**ROHU_027034 Vacuolar sorting-associated 35, Labeo rohita**

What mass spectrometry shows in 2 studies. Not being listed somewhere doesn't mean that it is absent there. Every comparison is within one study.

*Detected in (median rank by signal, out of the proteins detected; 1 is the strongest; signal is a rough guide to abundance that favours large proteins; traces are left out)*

  kidney (Labeo rohita with Edwardsiella tarda) [#230 of 660 (1 study)]
  kidney [#390 of 820 (1 study)]
  intestine [#860 of 2000 (1 study)]